**12-Ketolithocholic acid**

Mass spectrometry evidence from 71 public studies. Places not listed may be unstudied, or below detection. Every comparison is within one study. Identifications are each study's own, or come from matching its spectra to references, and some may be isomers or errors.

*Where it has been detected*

- feces (Mus musculus)  26 studies
- feces (Homo sapiens)  13 studies
- stool (Homo sapiens)  6 studies
- cecum (Mus musculus)  5 studies
- feces (Acinonyx jubatus)  3 studies
- cecal contents (Mus musculus)  3 studies
- feces (Rattus norvegicus)  3 studies
- blood plasma (Mus musculus)  2 studies
- colon contents (Mus musculus)  2 studies
- feces (microbial community with Homo sapiens)  2 studies
- feces (microbial community with Mus musculus)  2 studies
- stool (Homo sapiens with Rattus norvegicus)  1 study
- blood serum (Homo sapiens)  1 study
- hindgut (Kyphosus cinerascens)  1 study
- colon (Mus musculus)  1 study
- mouse samples (Mus musculus)  1 study
- colon mucosa (Mus musculus)  1 study
- feces (Mus musculus with Limosilactobacillus reuteri)  1 study
- gallbladder (Primates)  1 study
- cecum (Rattus norvegicus)  1 study
- cecal contents (Rattus norvegicus)  1 study
- blood plasma (Rattus norvegicus)  1 study
- environmental samples (microbial community)  1 study
- feces (microbial community with Canis lupus)  1 study
- feces (microbial community with Capra hircus)  1 study
- feces (microbial community with Equus quagga)  1 study
- feces (microbial community with Felis chaus)  1 study
- feces (microbial community with Felis margarita)  1 study
- feces (microbial community with Gorilla gorilla)  1 study
- feces (microbial community with Hyaena hyaena)  1 study
- feces (microbial community with Hylobates lar)  1 study
- feces (microbial community with Mandrillus sphinx)  1 study
- feces (microbial community with Nasua nasua)  1 study
- feces (microbial community with Ovis aries)  1 study
- feces (microbial community with Pan troglodytes)  1 study
- feces (microbial community with Panthera leo)  1 study
- feces (microbial community with Panthera pardus)  1 study
- feces (microbial community with Panthera tigris)  1 study
- feces (microbial community with Ursus arctos)  1 study
- feces (microbial community with Ursus thibetanus)  1 study

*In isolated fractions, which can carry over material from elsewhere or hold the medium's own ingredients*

- culture medium (microbial community with Mus musculus)  1 study
- river water, PPL-extractable dissolved organic matter (microbial community)  1 study

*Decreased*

- amoxicillin vs vehicle, in luminal contents of the cecum of C57BL/6 mice: 950-fold (n=6)
- amoxicillin vs vehicle, in luminal contents of the colon of C57BL/6 mice: 430-fold (n=5)
- amoxicillin vs vehicle, in luminal contents of the distal small intestine of C57BL/6 mice: 42-fold (n=6)
- amoxicillin vs vehicle, in luminal contents of the mid small intestine of C57BL/6 mice: 67-fold (n=6)
- amoxicillin vs vehicle, in luminal contents of the proximal small intestine of C57BL/6 mice: 43-fold (n=6)
- amoxicillin vs vehicle, in luminal contents of the stomach of C57BL/6 mice: 16-fold (n=6)